Mus musculus Fos (Protein c-Fos)

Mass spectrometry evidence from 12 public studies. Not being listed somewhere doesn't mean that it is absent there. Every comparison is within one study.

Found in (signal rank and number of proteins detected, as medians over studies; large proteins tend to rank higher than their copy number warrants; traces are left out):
- glomerular endothelial cells; #2700 of 4000 (1 study)
- CD8+ T cells; #4200 of 7800 (2 studies, 3700 to 4800)
- CD4+ T cells; #3800 of 6100 (1 study)
- cortical neurons; #4800 of 8600 (1 study)

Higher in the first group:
- TCR restimulation (4 h) vs unstimulated — cytotoxic CD8+ T cells (CTL) generated in culture from P14 TCR-transgenic mouse lymphocytes — quantified only in TCR 4 h (n=3)
- oxaliplatin (50 uM, 48 h) vs vehicle — cultured dorsal root ganglion explants of adult wild-type mice — 5.5× (n=4)
- oxaliplatin (25 uM, 48 h) vs vehicle — cultured dorsal root ganglion explants of adult wild-type mice — 4.3× (n=4)
- IL-4 vs untreated — cultured primary mouse mast cells — 3.2× (n=4)
- IgE and IL-4 vs untreated — cultured primary mouse mast cells — 2.9× (n=4)

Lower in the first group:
- 32 °C vs 37 °C, both in 350 mOsm/l medium — quiescent primary lung fibroblasts from mice, grown to confluence in culture — 1.4× (n=2)
- IL-4 and IL-33 vs untreated — cultured primary mouse mast cells — 2.5× (n=4)

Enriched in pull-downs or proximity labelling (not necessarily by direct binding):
- double-stranded ISD vs single-stranded ISD DNA — nucleic acid affinity pull-downs from lysates of mouse RAW 264.7 macrophages — 11× (n=4)

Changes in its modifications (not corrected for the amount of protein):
- S133 phosphorylation (P01101): pilocarpine-induced status epilepticus vs mock treatment, both 4 h after, diazepam given to both — hippocampus of adult male C57BL/6N mice — 6.7× higher (n=4)
- S133 phosphorylation (P01101): pilocarpine-induced status epilepticus vs mock treatment, both 24 h after, diazepam given to both — hippocampus of adult male C57BL/6N mice — 7.3× higher (n=4)
- S362 phosphorylation (P01101): pilocarpine-induced status epilepticus vs mock treatment, both 4 h after, diazepam given to both — hippocampus of adult male C57BL/6N mice — 3.7× higher (n=4)
- S362 phosphorylation (P01101): pilocarpine-induced status epilepticus vs mock treatment, both 24 h after, diazepam given to both — hippocampus of adult male C57BL/6N mice — 2.2× higher (n=4)
- S373 phosphorylation (P01100): 4OHT induction of cRAF-ErT2 (2 h) vs non-induced, both with DMSO — Erk1-knockout, Erk2-null mouse embryonic stem cells expressing analogue-sensitive Erk2 Q103A and inducible cRAF-ErT2 — 5× higher (n=3)
- S373 phosphorylation (P01100): 1-NM-PP1 vs DMSO pretreatment, both with 4OHT induction — Erk1-knockout, Erk2-null mouse embryonic stem cells expressing analogue-sensitive Erk2 Q103A and inducible cRAF-ErT2 — 4.3× lower (n=3)